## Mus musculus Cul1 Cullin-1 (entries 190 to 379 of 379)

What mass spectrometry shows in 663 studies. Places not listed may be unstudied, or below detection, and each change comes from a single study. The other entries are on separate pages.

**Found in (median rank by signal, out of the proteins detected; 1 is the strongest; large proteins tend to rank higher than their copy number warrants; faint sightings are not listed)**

  proximal colon — #1900 of 5900 (1 study)
  nucleus accumbens — #1800 of 5400 (1 study)
  CGR8 cells — #2000 of 6000 (1 study)
  natural killer cells — #1700 of 4600 (2 studies)
  right ventricle — #1800 of 4900 (3 studies, 1200 to 2200)
  IMG microglial cells — #2300 of 7700 (2 studies, 2200 to 2400)
  heart infarct border zone — #1400 of 2900 (1 study)
  hepatoma cells — #2400 of 8600 (1 study)
  lung — #2100 of 6000 (16 studies, middle half 1400 to 2500)
  back skin — #1600 of 3600 (1 study)
  hippocampal neurons — #2300 of 7300 (2 studies)
  colon — #1700 of 3900 (9 studies, middle half 1500 to 2100)
  liver endothelial cells — #1700 of 4100 (1 study)
  lymph node fibroblastic reticular cells — #1400 of 2800 (1 study)
  stomach — #2400 of 7700 (3 studies, 2300 to 2700)
  3T3-L1 adipocytes — #1500 of 3000 (1 study)
  brainstem — #1900 of 5000 (2 studies)
  glomerulus — #2000 of 5100 (2 studies, 1700 to 2200)
  brain endothelial cells — #2000 of 5500 (3 studies, 1400 to 3400)
  left ventricle — #1900 of 4900 (4 studies, 1500 to 2300)
  cerebellum — #2200 of 6300 (6 studies, 1500 to 3300)
  bone marrow neutrophils — #1700 of 3800 (2 studies, 1400 to 2100)
  Y1 cells — #1600 of 3400 (1 study)
  kidney glomerulus — #2600 of 8800 (1 study)
  microglia — #2200 of 6000 (9 studies, middle half 1900 to 2900)
  bone marrow inflammatory monocytes — #2300 of 6700 (1 study)
  spinal cord — #1600 of 3400 (4 studies, 1100 to 2000)
  splenic red pulp macrophages — #2300 of 6400 (1 study)
  jejunum — #2100 of 5400 (3 studies, 1700 to 2300)
  blood myeloid cells — #2200 of 6000 (1 study)
  colon epithelial cells — #2000 of 4700 (5 studies, 1100 to 2600)
  hippocampal CA pyramidal cell layer — #1800 of 3800 (1 study)
  mIMCD-3 cells — #2000 of 5100 (2 studies, 1600 to 2400)
  heart — #1900 of 4200 (25 studies, middle half 1400 to 2000)
  skeletal muscle — #1700 of 3600 (13 studies, middle half 1400 to 1900)
  blood basophils — #1700 of 3700 (1 study)
  CT26 cells — #1300 of 2100 (1 study)
  soleus muscle — #2000 of 4800 (5 studies, 1700 to 2200)
  peritoneal exudate cells — #2000 of 4700 (1 study)
  mixed forebrain culture — #1700 of 3300 (1 study)
  Hoxb8-derived macrophages — #2100 of 5100 (2 studies, 2000 to 2200)
  bone marrow-derived macrophages (Mus musculus with Mycobacterium avium) — #1300 of 2100 (1 study)
  gastrocnemius muscle — #1700 of 3400 (5 studies, 1100 to 1900)
  RIL-175 cells — #1300 of 1900 (1 study)
  pancreatic islets — #2200 of 5900 (5 studies, 1100 to 2700)
  Hoxb8-derived neutrophils — #1800 of 3900 (1 study)
  large intestine — #2500 of 7300 (1 study)
  bone marrow-derived dendritic cells (Mus musculus with Murine coronavirus) — #1500 of 2600 (1 study)
  intestine — #2300 of 6000 (4 studies, 1800 to 3700)
  Neuro-2a cells — #2600 of 7200 (2 studies, 2500 to 2600)
  sperm — #2000 of 4600 (2 studies, 2000 to 2100)
  hematopoietic progenitor cells — #2500 of 6600 (1 study)
  Paneth cells — #2100 of 4600 (1 study)
  Paneth cells (Mus musculus with Salmonella enterica) — #2100 of 4600 (1 study)
  tibialis anterior muscle — #1500 of 2400 (2 studies, 1100 to 1900)
  Pfa1 embryonic fibroblasts — #1600 of 2800 (1 study)
  brown adipose tissue — #2100 of 4600 (9 studies, middle half 1700 to 2400)
  dentate gyrus granule cell layer — #1900 of 3700 (1 study)
  synovial fluid cells — #1700 of 3100 (1 study)
  induced regulatory T cells — #1900 of 3800 (1 study)
  retina — #2100 of 4600 (8 studies, middle half 1800 to 2400)
  epididymal white adipose tissue — #2300 of 5500 (4 studies, 1900 to 2700)
  gonadal white adipocytes — #2800 of 7600 (1 study)
  calvarial osteoblasts — #2200 of 4800 (1 study)
  glomerular endothelial cells — #2000 of 4000 (1 study)
  mesangial cells — #1900 of 3500 (1 study)
  bone marrow-derived dendritic cells — #1700 of 2900 (2 studies, 1600 to 1900)
  granulosa cells — #1800 of 3200 (1 study)
  peritoneal macrophages — #2700 of 6800 (1 study)
  quadriceps muscle — #1800 of 3100 (3 studies, 1300 to 1900)
  submandibular gland — #2000 of 3900 (1 study)
  cortical thymic epithelial cells — #1800 of 2900 (1 study)
  macrophages — #2500 of 5500 (2 studies, 2200 to 2800)
  fetal liver HSPCs — #2100 of 3800 (1 study)
  MIN6 cells — #2600 of 5600 (2 studies, 1800 to 3400)
  sublingual gland — #2200 of 3900 (1 study)
  aorta — #2300 of 4400 (3 studies, 1900 to 2700)
  muscle-tendon junction — #2100 of 3400 (1 study)
  marginal zone B cells — #2500 of 4900 (1 study)
  splenic marginal zone B cells — #2500 of 4900 (1 study)
  adipose tissue — #2900 of 6500 (1 study)
  osteoclasts — #2100 of 3400 (1 study)
  saliva — #1900 of 2700 (1 study)
  forearm bone — #2900 of 6400 (1 study)
  C2C12 myotubes — #2200 of 3700 (4 studies, 950 to 2400)
  calvaria — #2500 of 4600 (1 study)
  cecum — #2400 of 4200 (1 study)
  subcutaneous white adipose tissue — #2900 of 6100 (3 studies, 2400 to 3100)
  pelvis — #2900 of 6100 (1 study)
  astrocytes — #3200 of 6800 (2 studies, 2000 to 4300)
  KPK cells — #2300 of 3700 (1 study)
  gonadal adipose tissue — #3100 of 6400 (1 study)
  femur — #3100 of 6200 (1 study)
  γδT17 cells — #3200 of 6100 (1 study)
  intestinal epithelial cells — #3800 of 7300 (1 study)
  liver-recruited macrophages — #3200 of 4600 (1 study)

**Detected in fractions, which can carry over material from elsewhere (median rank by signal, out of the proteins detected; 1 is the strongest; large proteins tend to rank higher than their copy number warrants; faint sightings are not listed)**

  small intestinal epithelial cells, cytosol — #410 of 4900 (1 study)
  primary myoblasts, cytoplasm — #380 of 3800 (1 study)
  embryonic fibroblasts, chromatin gradient fraction 3 — #190 of 990 (1 study)
  hippocampus, cytosol — #610 of 7800 (1 study)
  cerebral cortex, cytosol — #630 of 8200 (1 study)
  gastrocnemius muscle, soluble fraction — #480 of 4300 (1 study)
  embryonic fibroblasts, chromatin gradient fraction 4 — #330 of 1900 (1 study)
  heart left ventricle, soluble fraction — #490 of 3800 (1 study)
  mesothelial cells, cytosol — #510 of 4200 (1 study)
  skeletal muscle, insoluble fraction — #340 of 1800 (1 study)
  SCLC cells, extracellular vesicles — #400 of 2300 (1 study)
  cerebral cortex, synaptoneurosomes — #790 of 8600 (1 study)
  MC3T3-E1 cells, matrix vesicles — #360 of 1600 (1 study)
  T-cell blasts, exosomes — #600 of 3100 (1 study)
  embryonic stem cells, nuclear extract — #720 of 3800 (1 study)
  pancreatic cancer cells, culture medium — #630 of 2800 (1 study)
  heart, mitochondria — #530 of 2000 (1 study)
  small intestinal epithelial cells, membranes — #1100 of 6400 (1 study)
  bone marrow, cytoplasm — #1200 of 7300 (1 study)
  brain, synaptoneurosomes — #920 of 4300 (1 study)
  mesothelial cells, membranes — #1100 of 6000 (1 study)
  cerebral cortex, synaptosomes — #1200 of 6400 (2 studies, 1000 to 1300)
  J774 macrophages, light membranes — #820 of 3100 (1 study)
  cortical cultures, culture medium (Mus musculus with Human alphaherpesvirus 1) — #750 of 2600 (1 study)
  cortical cultures, culture medium — #740 of 2500 (1 study)
  epiblast stem cells, chromatin — #940 of 4000 (1 study)
  hippocampus, synaptosomes — #1200 of 6400 (2 studies)
  liver, post-nuclear supernatant — #960 of 3800 (1 study)
  embryonic stem cells, chromatin — #1200 of 5700 (2 studies, 1000 to 1400)
  embryonic stem cells, nucleus — #1100 of 4200 (1 study)
  early differentiated embryonic stem cells, chromatin — #1100 of 4200 (1 study)
  brain, membranes — #1000 of 3900 (1 study)
  GT1-7 cells, light organelle pellet — #990 of 3500 (1 study)
  MH-S cells, extracellular vesicles — #1100 of 4300 (1 study)
  T-cell blasts, T-cell immunological synaptosomes — #980 of 3300 (1 study)
  heart, membranes — #1200 of 4900 (1 study)
  embryonic fibroblasts, membranes — #1100 of 3700 (1 study)
  liver, cytoplasm — #1500 of 6600 (1 study)
  C2C12 cells, cytoplasm — #1600 of 6900 (1 study)
  brain microvessels, microvascular fragments — #2300 of 9100 (1 study)
  bone marrow, membranes — #2300 of 8900 (1 study)

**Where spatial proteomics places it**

  cytoplasm — liver
  cytosol — RAW264.7 cells

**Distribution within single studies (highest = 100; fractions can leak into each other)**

  thymus 100, spleen 65, lung 6
  8-cell embryo 100, late 2-cell embryo 95, MII oocytes 94, 4-cell embryo 94, down to blastocyst 35
  bone marrow 100, spleen 94, brain 87, stomach 65, down to subcutaneous white adipose tissue 39
  fractions of 4T1 cells: 2800 g pellet 100, large extracellular vesicles 97, blebbisomes 50, small extracellular vesicles 47, down to motile vesicles 22

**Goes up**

  trametinib plus nintedanib (3 days) vs untreated, in secreted proteins in concentrated culture supernatant of mouse 9091 pancreatic cancer cells: 1.5-fold (n=3)
  LPS + IL-4 stimulation vs naive, in primary B cells from mouse lymph nodes, activated in culture: 1.7-fold (n=3)
  activated vs naive, in primary B cells from mouse lymph nodes: 2.1-fold (n=3)
  anti-IgM (40 h) vs naive, in B cells purified from lymph nodes of adult C57BL/6 mice: 1.6-fold (n=3)
  anti-IgM + anti-CD40 (40 h) vs naive, in B cells purified from lymph nodes of adult C57BL/6 mice: 1.7-fold (n=3)
  anti-IgM + anti-CD40 + IL-4 (40 h) vs naive, in B cells purified from lymph nodes of adult C57BL/6 mice: 1.6-fold (n=3)
  anti-IgM + IL-4 (40 h) vs naive, in B cells purified from lymph nodes of adult C57BL/6 mice: 1.6-fold (n=3)
  HFpEF model (high-fat diet plus angiotensin II, vehicle) vs sham control on chow, in blood plasma of aged female C57BL/6J mice: 3.6-fold (n=6)
  PGN4.9 nanoadjuvant vs no nanoadjuvant, in IL-4-polarised macrophages, in bone marrow-derived macrophages from C57BL/6 mice differentiated in culture with M-CSF: 2.3-fold (n=3)
  CD3/CD28 stimulation for 48 h vs not stimulated, Foxk1 knockout, in CD8+ T cells from wild-type mice: 1.7-fold (n=4)
  96 h vs 0 h, in mouse embryonic stem cell-derived gastruloids: 1.5-fold (n=3)
  120 h vs 0 h, in mouse embryonic stem cell-derived gastruloids: 1.6-fold (n=3)
  SEKI melanoma xenograft cachexia vs tumour-free controls, females, in liver of BALB/c nude mice: 1.3-fold (n=2)
  24 h activation with anti-CD3/CD28 vs resting, young mice, in naive CD4+ T cells purified from spleens of mice: 1.8-fold (n=3)
  postnatal day 5 vs day 2, in oocytes isolated from mouse ovaries: 4.4-fold (n=6)
  postnatal day 10 vs day 5, in oocytes isolated from mouse ovaries: 1.7-fold (n=6)
  postnatal day 15 vs day 10, in oocytes isolated from mouse ovaries: 2.4-fold (n=6)
  exercise training vs sedentary, in triceps muscle of mice: 2.2-fold (n=5)

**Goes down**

  blastocyst vs full-grown oocyte, in blastocysts from C57BL/6J female x PWK/PhJ male mice, cultured in vitro from 8-cell embryos vs full-grown oocytes of C57BL/6J female mice: 5.7-fold (n=2)
  mTOR inhibitor (5 days) vs normal E4.5, in single pre-implantation mouse embryos: 1.7-fold (n=4)
  wild-type C. rodentium-attached cells (6 dpi) vs uninfected, in EpCAM+ colonic epithelial cells sorted from distal colon of C57BL/6 mice: 1.4-fold (n=3)
  CRM12 C. rodentium-attached cells (6 dpi) vs uninfected, in EpCAM+ colonic epithelial cells sorted from distal colon of C57BL/6 mice: 1.4-fold (n=3)
  CYLD-deficient vs wild-type, day 3 of reprogramming, in mouse embryonic fibroblasts and early iPSC colonies during reprogramming with Yamanaka factors: 1.7-fold (n=3)
  CYLD-deficient vs wild-type, day 4 of reprogramming, in mouse embryonic fibroblasts and early iPSC colonies during reprogramming with Yamanaka factors: 1.8-fold (n=3)
  serum/LIF steady state vs 2iL ground state, in mouse E14Tg2a embryonic stem cells: 1.6-fold (n=3)
  4F mini-oocytes (day 21) vs in vivo fully grown oocytes, in oocyte-like cells (mini-oocytes) induced in culture from mouse embryonic stem cells vs fully grown oocytes collected from ovaries of mice: 3.1-fold (n=3)
  8F mini-oocytes (day 21) vs in vivo fully grown oocytes, in oocyte-like cells (mini-oocytes) induced in culture from mouse embryonic stem cells vs fully grown oocytes collected from ovaries of mice: 2.8-fold (n=3)

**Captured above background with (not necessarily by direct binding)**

  anti-EZH2 pull-down vs IgG control, in immunoprecipitates from the cytoplasmic fraction of mouse B16 melanoma cells: quantified only in EZH2 IP (n=3)
  IRSp53-GFP pull-down vs GFP alone, both untreated, in anti-GFP pull-downs from mouse CAD cells: quantified only in IRSp53 untreated (n=5)
  AP-2α pull-down vs control IgG, in anti-AP-2α pull-downs from embryonic mouse telencephalon (cortex) lysates vs anti-IgG pull-downs from embryonic mouse telencephalon (cortex) lysates: quantified only in AP-2α pull-down (n=5)
  KLF5 antibody pull-down vs IgG control, in anti-KLF5 and control IgG immunoprecipitations from mouse E14 embryonic stem cells: quantified only in ESC KLF5 (n=3)
  IL-17 stimulation (15 min) vs post-lysis control, in IL-17 receptor complex pull-downs from mouse ST2 cells: quantified only in IL-17 stimulated (n=5)
  SF-IL-17A stimulation of cells (15 min) vs SF-IL-17A added after lysis, in SF-IL-17A tandem affinity pull-downs from mouse ST2 stromal cells: 46-fold (n=13)
  KLF5 antibody pull-down vs IgG control, in anti-KLF5 and control IgG immunoprecipitations from mouse trophoblast stem cells: 4.9-fold (n=3)

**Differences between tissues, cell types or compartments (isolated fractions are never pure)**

  MoVes vs small EVs, in extracellular vesicles from mouse 4T1 breast cancer cells: 1.9-fold lower (n=3)
  MoVes vs large EVs, in extracellular vesicles from mouse 4T1 breast cancer cells: 5.2-fold lower (n=3)
  brain capillary fraction vs whole brain lysate, in Mus musculus: 2.8-fold lower (n=4)
  isolated brain endothelial cells vs full brain tissue, in Mus musculus: 2.7-fold lower (n=4)
  kidney vs brain, in Mus musculus: 1.4-fold lower (n=2)
  lung vs liver, ZT7, in Mus musculus nuclear extract: 1.6-fold lower (n=3)
  nucleus vs cytosol, in mouse neural stem cells: 1.6-fold lower (n=4)
  sorted mast cells vs total peritoneal exudate cells, in Mus musculus: 2.1-fold higher (n=6)
  TIS vs parental cell lysate, in Mus musculus T-cell blasts: 1.9-fold higher (n=3)
  exosomes vs parental cell lysate, in Mus musculus T-cell blasts: 5.7-fold higher (n=3)
  TIS vs parental cell lysate, in Mus musculus T-cell blasts: 2.2-fold higher (n=3)
  exosomes vs parental cell lysate, in Mus musculus T-cell blasts: 5.4-fold higher (n=3)